Proteins from human acute leukemia cell extract binding a wild-type versus mutated consensus motif DNA bait

Short double-stranded DNA baits were incubated with nuclear protein extracts from a human acute leukemia cell line, and the bound proteins were identified by label-free mass spectrometry. One bait carries an intact transcription factor consensus motif and the control carries the same sequence with the motif mutated. Proteins enriched on the intact bait are candidates for sequence-specific recognition of that motif. The experiment supports a deep learning model of human promoter activity that predicts which transcription factor binding sites drive each promoter.

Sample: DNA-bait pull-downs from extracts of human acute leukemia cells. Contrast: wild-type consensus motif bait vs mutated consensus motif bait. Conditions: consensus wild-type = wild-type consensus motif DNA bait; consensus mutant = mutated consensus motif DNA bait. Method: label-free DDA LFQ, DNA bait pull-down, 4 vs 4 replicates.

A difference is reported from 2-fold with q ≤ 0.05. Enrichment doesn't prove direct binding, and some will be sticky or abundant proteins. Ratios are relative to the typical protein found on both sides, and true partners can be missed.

Of 878 proteins tested, 41 were enriched.

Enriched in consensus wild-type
gene	protein_id	protein	fold_change	replicates_agreeing
HDAC2	Q92769	Histone deacetylase 2	42x	4/4
MIDEAS	Q6PJG2	Mitotic deacetylase-associated SANT domain protein	40x	4/4
DNTTIP1	Q9H147	Deoxynucleotidyltransferase terminal-interacting protein 1	37x	4/4
HDAC1	Q13547	Histone deacetylase 1	13x	4/4
USF2	Q15853	Upstream stimulatory factor 2	10x	4/4
USF1	P22415	Upstream stimulatory factor 1	8.6x	4/4
TCF12	Q99081	Transcription factor 12	8.5x	4/4
FBXO11	Q86XK2	F-box only protein 11	5.3x	4/4
CBX3	Q13185	Chromobox protein homolog 3	4.7x	4/4
ZFP64	Q9NTW7	Zinc finger protein 64	4.6x	4/4
MAFF	Q9ULX9	Transcription factor MafF	4.4x	4/4
CBFA2T3	O75081	Protein CBFA2T3	3.8x	4/4
MAFG	O15525	Transcription factor MafG	3.3x	4/4
NFE2	Q16621	Transcription factor NF-E2 45 kDa subunit	2.9x	4/4
LDB1	Q86U70	LIM domain-binding protein 1	2.6x	4/4
WDR5	P61964	WD repeat-containing protein 5	2.5x	4/4
CNBP	P62633	CCHC-type zinc finger nucleic acid binding protein	2.4x	4/4
ZKSCAN8	Q15776	Zinc finger protein with KRAB and SCAN domains 8	2.4x	4/4
TEAD1/TEAD3/TEAD2	P28347	Transcriptional enhancer factor TEF-1	2.3x	4/4

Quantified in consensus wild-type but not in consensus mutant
gene	protein_id	name	replicates_detected
MAX	P61244	Protein max	4/4
ZBTB44	Q8NCP5	Zinc finger and BTB domain-containing protein 44	4/4
MNT	Q99583	Max-binding protein MNT	4/4
MLXIPL	Q9NP71	Carbohydrate-responsive element-binding protein	4/4
MGA	Q8IWI9	MAX gene-associated protein	4/4
MLX	Q9UH92	Max-like protein X	4/4
MLXIP	Q9HAP2	MLX-interacting protein	4/4
HINFP	Q9BQA5	Histone H4 transcription factor	4/4
MTF1	Q14872	Metal regulatory transcription factor 1	4/4
PCGF6	Q9BYE7	Polycomb group RING finger protein 6	4/4
L3MBTL2	Q969R5	Lethal(3)malignant brain tumor-like protein 2	4/4
TCF3	P15923	Transcription factor E2-alpha	4/4
E2F6	O75461	Transcription factor E2F6	4/4
TMA16	Q96EY4	Translation machinery-associated protein 16	4/4
MYC	P01106	Myc proto-oncogene protein	4/4
MAFK	O60675	Transcription factor MafK	4/4
BMAL1	O00327	Basic helix-loop-helix ARNT-like protein 1	4/4
MXI1	P50539	Max-interacting protein 1	4/4
MXD1	Q05195	Max dimerization protein 1	4/4
SREBF1	P36956	Sterol regulatory element-binding protein 1	4/4
TCF4	P15884	Transcription factor 4	4/4
GGH	Q92820	Gamma-glutamyl hydrolase	4/4

Many enriched proteins belong to the MAX network of basic helix-loop-helix E-box binders (MAX, MGA, MNT, MXI1, MLX, MLXIP, MLXIPL) or to the related USF1 and USF2 pair, and several were not detected with the mutated bait. Co-enriched are the MiDAC deacetylase complex (HDAC1, HDAC2, MIDEAS, DNTTIP1) and PRC1.6 components (PCGF6, L3MBTL2), which the MGA–MAX heterodimer tethers to DNA. Some partners are likely recruited through protein–protein contacts rather than binding the DNA directly.